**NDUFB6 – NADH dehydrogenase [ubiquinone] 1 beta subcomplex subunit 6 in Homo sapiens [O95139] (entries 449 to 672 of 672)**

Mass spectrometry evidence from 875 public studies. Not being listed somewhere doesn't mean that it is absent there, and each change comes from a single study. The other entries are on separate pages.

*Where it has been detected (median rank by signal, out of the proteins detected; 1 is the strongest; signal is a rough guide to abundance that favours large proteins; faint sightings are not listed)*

- enteroids: no. 3300 of 6300 (1 study)
- dermal lymphatic endothelial cells: no. 2800 of 4600 (1 study)
- MCF7 and T47D cells: no. 3600 of 7400 (1 study)
- hepatic stellate cells: no. 3300 of 6400 (1 study)
- head and neck squamous cell carcinoma tumor: no. 4000 of 9200 (1 study)
- HFF-1 cells: no. 3100 of 5400 (3 studies, 1300 to 3200)
- CD34+ hematopoietic stem/progenitor cells: no. 3500 of 7000 (1 study)
- skin-derived mast cells: no. 2700 of 4100 (1 study)
- synovial fibroblasts: no. 3300 of 6000 (1 study)
- PNT1A cells: no. 3100 of 5300 (1 study)
- Mono-Mac-6 cells: no. 3300 of 6000 (1 study)
- OVCAR-8 cells: no. 3400 of 6300 (2 studies, 2200 to 4600)
- A549-hACE2 cells: no. 3500 of 6700 (1 study)
- NCI-H1568 cells: no. 3600 of 7200 (1 study)
- vertebra bone marrow: no. 3200 of 5400 (1 study)
- LNCaP AI cells: no. 3500 of 6700 (1 study)
- fibroblasts (Homo sapiens with Murine respirovirus): no. 3700 of 7300 (1 study)
- HCT-15 cells: no. 3200 of 5400 (1 study)
- A549-hACE2 cells (Homo sapiens with Severe acute respiratory syndrome coronavirus 2): no. 3600 of 6700 (1 study)
- RS4;11 cells: no. 3300 of 5800 (1 study)
- SK-N-BE(2) cells: no. 3600 of 6800 (2 studies, 3100 to 4100)
- BJ-5ta cells: no. 3500 of 6400 (1 study)
- 1321N1 cells: no. 4500 of 11000 (1 study)
- MKL-1 cells (Homo sapiens with Merkel cell polyomavirus): no. 2700 of 3900 (1 study)
- iPSC-derived retinal pigment epithelium: no. 3800 of 7600 (1 study)
- umbilical vein endothelial cells: no. 3400 of 6000 (2 studies, 3100 to 3700)
- A549-ACE2 cells (Homo sapiens with Severe acute respiratory syndrome-related coronavirus): no. 3300 of 5700 (1 study)
- SW1463 cells: no. 4100 of 8600 (1 study)
- HK-2 cells (Homo sapiens with Severe acute respiratory syndrome coronavirus 2): no. 2900 of 4300 (1 study)
- IMR-90 cells: no. 3800 of 7500 (1 study)
- HUVEC-CS cells: no. 3400 of 5900 (1 study)
- BT40 cells: no. 3100 of 4600 (1 study)
- exocrine pancreas parenchyma: no. 3500 of 5900 (1 study)
- T2 cells: no. 3100 of 4700 (1 study)
- KCNR cells: no. 4300 of 8700 (1 study)
- MRC-5 cells (Homo sapiens with Simian adenovirus Y25 with Severe acute respiratory syndrome coronavirus 2): no. 3600 of 5900 (1 study)
- ovarian carcinoma: no. 3100 of 4400 (1 study)
- THP-1 macrophages (Homo sapiens with Vaccinia virus): no. 3900 of 7200 (1 study)
- placenta barrier model: no. 3900 of 7000 (1 study)
- iPSC-derived neural cells: no. 4200 of 8300 (1 study)
- cultured adipocytes: no. 3600 of 6000 (1 study)
- iPSC-derived cardiac cells: no. 3900 of 6800 (1 study)
- GP2d cells: no. 3700 of 6200 (1 study)
- intestinal epithelial cell monolayers: no. 3500 of 5500 (1 study)
- SU.86.86 cells: no. 4200 of 7900 (1 study)
- synovial membrane: no. 4000 of 7000 (1 study)
- HaCaT cells (Homo sapiens with Human alphaherpesvirus 1): no. 3600 of 5800 (1 study)
- HFFF-TERT fibroblasts (Homo sapiens with human cytomegalovirus): no. 4200 of 7300 (1 study)
- A-498 cells: no. 4200 of 7400 (1 study)
- HCCLM3 cells: no. 3800 of 5800 (1 study)
- hTERT RPE-1 cells: no. 4400 of 7800 (2 studies, 4200 to 4600)
- cholangiocytes: no. 4300 of 7500 (1 study)
- jejunal mucosa: no. 4100 of 6400 (1 study)
- mesenchymal stem cells: no. 4000 of 6300 (3 studies, 1200 to 5100)
- MAST109 cells: no. 4800 of 8700 (1 study)
- mesangial cells: no. 4200 of 6800 (1 study)
- OE33 cells: no. 3800 of 5500 (1 study)
- stem cell-derived cerebral organoids: no. 3800 of 5600 (1 study)
- LS1034 cells: no. 4600 of 7900 (1 study)
- COR-L24 cells: no. 4700 of 8500 (1 study)
- K029A cells: no. 4200 of 6600 (1 study)
- Mast97 cells: no. 4800 of 8700 (1 study)
- germinal vesicle oocytes: no. 4100 of 6000 (1 study)
- ARPE-19 cells: no. 4800 of 8300 (1 study)
- tumor: no. 4200 of 6200 (1 study)
- iPSC-derived neuronal cells: no. 4700 of 7600 (1 study)
- cultured breast cell line: no. 4500 of 6900 (1 study)
- jejunal enteroids: no. 4600 of 6700 (1 study)
- KBM-7 cells: no. 5000 of 7500 (1 study)

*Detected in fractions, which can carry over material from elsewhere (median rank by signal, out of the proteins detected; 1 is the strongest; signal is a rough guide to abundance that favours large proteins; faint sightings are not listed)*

- Jurkat cells, SMA-resistant membranes: no. 130 of 1500 (1 study)
- K562 cells, mitochondria: no. 190 of 3100 (1 study)
- HEK293T cells, mitochondria: no. 190 of 2700 (2 studies, 94 to 290)
- HCT116 cells, mitochondria: no. 180 of 1900 (2 studies, 180 to 190)
- brain white matter, myelin: no. 330 of 4600 (1 study)
- angular gyrus, sarkosyl-insoluble fraction: no. 490 of 7500 (1 study)
- retina, RIPA buffer extract: no. 400 of 4600 (1 study)
- AMO-1 cells, cell surface: no. 410 of 3400 (1 study)
- HAP1 cells, mitochondria: no. 400 of 2700 (1 study)
- induced pluripotent stem cells, mitochondria-enriched membranes: no. 470 of 3300 (1 study)
- SK-N-AS cells, plasma membrane: no. 540 of 4400 (1 study)
- skeletal muscle, mitochondria-enriched fraction: no. 290 of 1100 (1 study)
- SHEP21N cells, membranes: no. 510 of 3200 (1 study)
- SK-N-BE(2)-C cells, plasma membrane: no. 650 of 4900 (1 study)
- P493-6 cells, membranes: no. 490 of 2700 (1 study)
- HEK293 cells, mitochondria: no. 680 of 5200 (4 studies, 160 to 900)
- cerebral cortex, sarkosyl-insoluble fraction: no. 420 of 1800 (1 study)
- neuroblastoma xenograft, plasma membrane: no. 690 of 4300 (1 study)
- SH-SY5Y cells, cell surface: no. 510 of 2300 (1 study)
- spinal cord, synaptoneurosomes: no. 790 of 5500 (1 study)
- MOLM-13 cells, mitochondria: no. 500 of 2100 (1 study)
- NLF cells, plasma membrane: no. 750 of 4300 (1 study)
- umbilical vein endothelial cells, mitochondria: no. 650 of 2900 (1 study)
- NB-EBC1 cells, plasma membrane: no. 890 of 5000 (1 study)
- SH-SY5Y cells, plasma membrane: no. 900 of 4600 (1 study)
- iPSC-derived cardiac fibroblast matrix, decellularized extracellular matrix: no. 1000 of 5700 (1 study)
- K562 cells, mitochondria insoluble fraction: no. 710 of 2700 (1 study)
- Kelly cells, plasma membrane: no. 800 of 3400 (1 study)
- U2OS cells, chromatin: no. 770 of 3100 (1 study)
- hippocampus, RIPA buffer extract: no. 900 of 4200 (1 study)
- cerebral cortex, synaptoneurosomes: no. 1100 of 5400 (1 study)
- NCI-H358 tumoroids, extracellular matrix extract: no. 720 of 2500 (1 study)
- IMR-5 cells, plasma membrane: no. 970 of 4500 (1 study)
- retinal pigment epithelium, mitochondria-enriched fraction: no. 960 of 4100 (1 study)
- U2OS cells, mitochondria-enriched membranes: no. 1000 of 3900 (1 study)
- RPE1 cells, chromatin: no. 1100 of 4600 (1 study)
- U2OS cells, mitochondrial membranes: no. 1000 of 3600 (1 study)
- MDA-MB-231 cells, nucleus: no. 1200 of 4600 (1 study)
- glioblastoma cells, mitochondria-associated membranes: no. 1600 of 7500 (1 study)
- cerebral cortex, microvessels: no. 1500 of 6100 (1 study)
- engineered vascular tissue, soluble extract: no. 2000 of 8100 (1 study)
- foreskin fibroblasts, cytoplasm: no. 1700 of 5900 (1 study)

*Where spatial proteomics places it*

- mitochondrion: U2OS cells, NCI-H1568 cells, NCI-H1975 cells, NCI-H2009 cells, NCI-H727 cells, Flp-In 293 cells, MRC-5 cells, fibroblasts, HFFF2 cells, liver, HEK293 cells, SGBS adipocytes, THP-1 cells, iNeurons, iPSC-CMs, CFBE41o- cells, A549 cells

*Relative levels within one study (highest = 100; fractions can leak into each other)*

- SK-BR-3 cells 100, MCF7 cells 71, LCC2 cells 70, HCC1569 cells 70, down to HCC1954 cells 57
- HL-60 cells 100, SIG-M5 cells 83, MV4-11 cells 75, HEL92.1.7 cells 71, down to U-937 cells 29
- TT cells 100, KYSE-270 cells 91, SU.86.86 cells 52, COR-L24 cells 44
- fractions of trophectoderm stem cells: nanovesicles 100, whole 29
- skull 100, vertebra 99, pelvis 48
- HepG2 cells 100, HuH-1 cells 78, SNU-182 cells 76, PLC/PRF/5 cells 68, down to PH5CH hepatocytes 30
- MCF7 cells 100, K562 cells 98, NCI-H1975 cells 85, NCI-H2030 cells 83, down to SK-MEL-147 cells 43
- PANC-1 cells 100, SW1990 cells 83, HPAC cells 79, MIA PaCa-2 cells 73, down to Panc 10.05 cells 21
- HepG2 cells 100, HuH-1 cells 78, SNU-182 cells 76, PLC/PRF/5 cells 68, down to PH5CH-LTm cells 21
- NOMO-1 cells 100, K562 cells 46, MOLM-16 cells 35
- fractions of MDA-MB-231 cells: motile vesicles 100, blebbisomes 88, large extracellular vesicles 39, small extracellular vesicles 11

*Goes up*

- 22Rv1 prostate cancer cells vs benign RWPE-1 cells, both in MEM, in human 22Rv1 prostate cancer cells vs human RWPE-1 benign prostate epithelial cells: 1.6-fold (n=3)
- osteogenic induction for 14 days vs growth medium (day 0), mock control cells, in human ASC/TERT1 adipose-derived mesenchymal stem cells carrying an empty vector: 2.4-fold (n=3)
- HIV-1 and SARS-CoV-2 co-infection vs mock, in primary human brain astrocytes cultured from healthy cortical tissue: 1.4-fold (n=3)
- adipogenic differentiation (14 days) vs undifferentiated, in human bone marrow-derived mesenchymal stromal cells expanded in culture: 2.4-fold (n=5)
- omipalisib vs DMSO, in CT5-3hTERT cancer-associated fibroblast spheroids: 1.7-fold (n=3)
- rosiglitazone vs solvent control, in adipocytes differentiated in culture from stromal vascular fraction cells of human subcutaneous adipose tissue: 3.6-fold (n=7)
- Barrett's esophagus vs normal esophagus, in esophageal biopsies from humans: 1.9-fold (n=5)
- HSV-1 infection 48 h vs 0 h, in human gingival fibroblasts cultured in vitro: 1.5-fold (n=3)
- HSV-1 infection 72 h vs 0 h, in human gingival fibroblasts cultured in vitro: 1.8-fold (n=3)
- AAV5 triple transfection (72 h) vs mock transfection, in human FreeStyle 293-F (HEK293) suspension cells: 1.9-fold (n=3)
- AOX expression in COX6B1 knockout vs COX6B1 knockout, in human HEK293 cells: 1.8-fold (n=3)
- replicative senescent vs proliferative, in NP-40-insoluble fraction of human IMR90 lung fibroblasts: 2-fold (n=4)
- replicative senescent vs proliferative, both ATP-supplemented, in NP-40-insoluble fraction of human IMR90 lung fibroblasts: 2.4-fold (n=4)
- day 7 of neuronal induction vs undifferentiated iPSCs, in human iPSC-derived cells carrying doxycycline-inducible NGN2, cultured feeder-free: 1.5-fold (n=3)
- day 14 of neuronal induction vs undifferentiated iPSCs, in human iPSC-derived cells carrying doxycycline-inducible NGN2, cultured feeder-free: 1.9-fold (n=3)
- day 60 vs day 5 of maturation, wild type, in human iPSC-derived cardiomyocytes: 5.8-fold (n=3)
- day 7 of neuronal differentiation vs undifferentiated iPSCs, in human KOLF2.1J iPSCs differentiated into neurons in culture: 1.7-fold (n=5)
- day 28 of neuronal differentiation vs undifferentiated iPSCs, in human KOLF2.1J iPSCs differentiated into neurons in culture: 1.7-fold (n=5)
- day 11 of differentiation vs day 0 iPSCs, in human Ff-I01 iPSCs differentiated into hepatocyte-like cells in 2D culture: 1.4-fold (n=3)
- day 13 of differentiation vs day 0 iPSCs, in human Ff-I01 iPSCs differentiated into hepatocyte-like cells in 2D culture: 1.7-fold (n=3)
- day 17 of differentiation vs day 0 iPSCs, in human Ff-I01 iPSCs differentiated into hepatocyte-like cells in 2D culture: 2.7-fold (n=2)
- day 21 of differentiation vs day 0 iPSCs, in human Ff-I01 iPSCs differentiated into hepatocyte-like cells in 2D culture: 2.1-fold (n=3)
- differentiation day 3 (72 h) vs proliferating myoblasts (day -1), in immortalized human KM155C25 skeletal muscle satellite cells: 1.4-fold (n=3)
- differentiation day 4 (96 h) vs proliferating myoblasts (day -1), in immortalized human KM155C25 skeletal muscle satellite cells: 1.5-fold (n=3)
- LNCaP prostate cancer cells vs benign RWPE-1 cells, both in MEM, in human LNCaP prostate cancer cells vs human RWPE-1 benign prostate epithelial cells: 1.7-fold (n=3)
- formalin-fixed paraffin-embedded vs fresh frozen preservation, in WHO grade I meningioma tumour tissue from patients: 2.3-fold (n=8)
- day 59 duct-like organoids vs day 13 pancreatic progenitors, in pancreatic cells differentiated in vitro from human embryonic stem cell line HUES8: 1.4-fold (n=3)
- 5 uM brequinar (24 h) vs DMSO, in human PaTu-8988T pancreatic cancer cells: 1.3-fold (n=3)
- retinoic acid in 10% FBS for 6 days vs undifferentiated, in human SH-SY5Y neuroblastoma cells: 4.5-fold (n=3)
- retinoic acid then retinoic acid plus TPA in 10% FBS for 6 days vs undifferentiated, in human SH-SY5Y neuroblastoma cells: 2.7-fold (n=3)
- retinoic acid in 3% FBS for 6 days vs undifferentiated, in human SH-SY5Y neuroblastoma cells: 4.3-fold (n=3)
- long-term endurance training vs untrained, in women, in vastus lateralis skeletal muscle of adult women: 1.3-fold (n=8)
- DOT1L inhibitor plus EZH2 inhibitor vs DMSO, in human SU-DHL-6 diffuse large B cell lymphoma cells: 1.5-fold (n=4)
- Semliki Forest virus infection vs mock, in human THP-1 cells: 3.1-fold (n=4)
- MVA infection (12 h) vs mock-infected (12 h), in PMA-differentiated human THP-1 macrophages: 1.3-fold (n=2)
- PMA-differentiated M0 macrophages vs undifferentiated THP-1 monocytes, in PMA-differentiated human THP-1 macrophages vs human THP-1 cells: 2.3-fold (n=3)

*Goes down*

- PeS-9 (4 µM, 48 h) vs DMSO vehicle, in human 22Rv1 prostate cancer cells: 2.9-fold (n=3)
- cisplatin vs dimethylformamide vehicle, in human A549 lung carcinoma cells: 1.7-fold (n=5)
- Crohn's disease affected area vs control, in ascending colon biopsies from pediatric patients: 2.5-fold (n=32)
- EBV infection (2 days) vs uninfected, in primary B cells isolated from human peripheral blood and cultured: 1.4-fold (n=3)
- EBV infection (4 days) vs uninfected, in primary B cells isolated from human peripheral blood and cultured: 1.5-fold (n=3)
- EBV infection (7 days) vs uninfected, in primary B cells isolated from human peripheral blood and cultured: 1.5-fold (n=3)
- EBV infection (14 days) vs uninfected, in primary B cells isolated from human peripheral blood and cultured: 1.5-fold (n=3)
- EBV infection (28 days) vs uninfected, in primary B cells isolated from human peripheral blood and cultured: 1.6-fold (n=3)
- IMT1 (96 h) vs untreated, in cultured human cancer cells: 1.9-fold (n=5)
- day 43 vs day 0 of differentiation, in human cerebral organoids derived from stem cells: 1.3-fold (n=4)
- primary colorectal cancer tumour vs normal colon tissue, in formalin-fixed paraffin-embedded tissue from colorectal cancer patients: 1.6-fold (n=16)
- embryoid bodies vs iPSCs, in embryoid bodies differentiated from human hi12 iPSCs vs human hi12 induced pluripotent stem cells: 1.3-fold (n=3)
- neoplastic parenchyma vs histologically healthy acinar parenchyma, in microdissected parenchymal regions of pancreas from pancreatic ductal adenocarcinoma patients: 2.8-fold (n=9)
- CSC-enriched spheroids in serum-free 3D culture vs adherent parental cells in serum-containing medium, in human HCT116 colorectal cancer cells: 6.5-fold (n=3)
- Barth syndrome vs non-failing donors, in left ventricular heart tissue of humans: 3.5-fold (n=13)
- MRPS27 knockout vs wild type, in human HEK293 cells: quantified only in wild-type (n=4)
- GTPBP8 knockout vs wild type, in mitochondria isolated from human HEK293 cells: 1.7-fold (n=3)
- MFN2 knockout vs wild type, in human HEK293 cells: 1.6-fold (n=5)
- COX6B1 knockout vs wild type, in human HEK293 cells: 1.9-fold (n=3)
- ATP5F1B knockout vs wild type, in human HEK293 cells: 1.9-fold (n=3)
- DMAC1 knockout vs wild type, in human HEK293T cells: 1.7-fold (n=3)
- HNF4A DNA-binding domain deletion vs wild type, at day 9, in hepatic progenitor cells (day 9 of differentiation) derived from human embryonic stem cells: 2.1-fold (n=4)
- HNF4A DNA-binding domain deletion vs wild type, at day 16, in immature hepatocytes (day 16 of differentiation) derived from human embryonic stem cells: 2.8-fold (n=4)
- day 7 vs day 0 of differentiation, in human imBMEP-A immortalized bone marrow erythroid progenitor cells: 2-fold (n=8)
- iPSC 201B7 vs parental dermal fibroblasts, in human induced pluripotent stem cells 201B7 vs human dermal fibroblasts HDF1388 in culture: 2.5-fold (n=3)
- day 34 vs day 22 of differentiation, in kidney organoids differentiated from human induced pluripotent stem cells: 2.1-fold (n=3)
- day 15 of differentiation vs day 0, wild type, in human LUHMES cells differentiated towards neurons in culture: 2-fold (n=3)
- TR-57 (150 nM, 48 h) vs DMSO vehicle, in human MDA-MB-231 triple-negative breast cancer cells: 1.6-fold (n=11)
- 100 nM crenolanib vs DMSO control, in extracellular vesicles secreted by human MOLM-14 acute myeloid leukemia cells: 1.4-fold (n=3)
- 10 nM crenolanib plus 50 nM HPI-1 vs DMSO control, in extracellular vesicles secreted by human MOLM-14 acute myeloid leukemia cells: 1.7-fold (n=3)
- pancreatic ductal adenocarcinoma vs normal, in formalin-fixed paraffin-embedded pancreas tissue from people: 1.6-fold (n=9)
- 5 uM brequinar (7 days) vs DMSO, in human PaTu-8902 pancreatic cancer cells: 1.4-fold (n=3)
- differentiated vs undifferentiated, wild type, in human SH-SY5Y neuroblastoma cells: 2.1-fold (n=3)
- hypoxia vs normoxia, both at pH 6.4, in human SW1222 colorectal cancer cells: 1.5-fold (n=3)
- M1-like polarization (IFN-gamma + LPS) vs M0 macrophages, in PMA-differentiated human THP-1 macrophages: 1.6-fold (n=3)

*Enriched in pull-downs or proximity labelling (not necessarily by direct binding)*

- TMEM126A-Flag pull-down vs wild-type control, digitonin, in anti-FLAG pull-downs from human cultured cells: 20-fold (n=3)
- NDUFA9 pull-down vs mitochondrial-targeted control, empty vector, DMSO, in streptavidin pull-downs of mitochondrial fractions from human cultured cells expressing TurboID (BF) fusions: 7.4-fold (n=3)
- ATP5A pull-down vs mitochondrial-targeted control, empty vector, DMSO, in streptavidin pull-downs of mitochondrial fractions from human cultured cells expressing TurboID (BF) fusions: 2.6-fold (n=3)
- AGT-Mi-expressing cells vs untransfected cells, anti-AGT pull-down, in anti-AGT immunoprecipitates from human HEK293 cells: 2.2-fold (n=3)
- FLAG-SFXN4 pull-down vs control pull-down, in anti-FLAG pull-downs from human HEK293 cells: 9.7-fold (n=3)
- EGFP-MAST1 truncation mast27 pull-down vs EGFP alone, in GFP-Trap pull-downs from human HEK293 cells overexpressing EGFP-tagged constructs: quantified only in MAST1 trunc 27 (n=3)
- EGFP-MAST1 truncation mast116 pull-down vs EGFP alone, in GFP-Trap pull-downs from human HEK293 cells overexpressing EGFP-tagged constructs: quantified only in MAST1 trunc 116 (n=3)
- EGFP-MAST1 truncation mast168 pull-down vs EGFP alone, in GFP-Trap pull-downs from human HEK293 cells overexpressing EGFP-tagged constructs: quantified only in MAST1 trunc 168 (n=3)
- NDUFAB1-FLAG pull-down vs wild-type control pull-down, in anti-FLAG pull-downs from human HEK293T cells: 5.3-fold (n=3)
- TOMM22-FLAG pull-down vs empty vector pull-down, both after tBu-PhoX crosslinking, in anti-FLAG pull-downs from mitochondria of human HEK293T cells: 3.4-fold (n=5)
- NDP52 IP vs control IP, both irradiated, in human Group 3 medulloblastoma cells: quantified only in NDP52 IP irradiated (n=3)

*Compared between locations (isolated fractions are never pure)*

- density fraction 7 (mitochondria-enriched EVs) vs fraction 4 (endo-lysosomal-enriched EVs), in extracellular vesicles isolated by density gradient from postmortem brain tissue of individuals with Alzheimer's disease: 10-fold higher (n=8)
- density fraction 8 vs fraction 1, in extracellular vesicles isolated by density gradient from postmortem brain tissue of individuals with Alzheimer's disease: 12-fold higher (n=5)
- membrane/organelle fraction vs cytosol, resting cells, in Homo sapiens CD4+ T cells: 3.1-fold higher (n=3)
- fibroblasts vs iPSCs, in Homo sapiens: 1.4-fold lower (n=3)
- nuclear fraction vs cytoplasmic fraction, in Homo sapiens HEK293F cells: 5.6-fold higher (n=4)
- hepatic stellate cells vs hepatocytes, in Homo sapiens: 5.5-fold lower (n=3)
- HepG2 cells vs PH5CH hepatocytes, in Homo sapiens: 3.1-fold higher (n=3)
- HT-29 cells vs iPSCs, in Homo sapiens: 1.4-fold lower (n=3)
- HUVECs vs iPSCs, in Homo sapiens: 2-fold higher (n=3)
- liver sinusoidal endothelial cells vs hepatocytes, in Homo sapiens: 5-fold lower (n=3)
- MoVes vs small EVs, in extracellular vesicles from human MDA-MB-231 breast cancer cells: 9.3-fold higher (n=3)
- hSYN1::dTomato+ neurons vs SOX2::EGFP+ progenitors at day 60, in Homo sapiens: 1.5-fold higher (n=3)
- hSYN1::dTomato+ neurons vs SOX2::EGFP+ progenitors at day 90, in Homo sapiens: 1.5-fold higher (n=3)
- PC3 vs 22RV1 cells, both vehicle controls in full medium, in Homo sapiens: 2.3-fold lower (n=2)
- skull vs pelvis, in Homo sapiens: 2.1-fold higher (n=15)
- white matter vs cortex in control brain, in laser-microdissected formalin-fixed post-mortem human brain tissue: 2.7-fold lower (n=3)

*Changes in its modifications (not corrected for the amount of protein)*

- K24 ubiquitination (GlyGly-Lys) (O95139): SARS-CoV-2 infection (24 h) vs mock, in human A549-ACE2 cells: 1.9-fold lower (n=4)
- K49 acetylation (O95139): HDAC3 knockout with catalytically inactive HDAC3 vs wild type, in human HAP1 cells: 1.7-fold lower (n=3)
- K49 ubiquitylation (diGly remnant) (O95139): azacytidine (4 h) vs cytidine (4 h), in human HAP1 cells: 2.8-fold lower (n=3)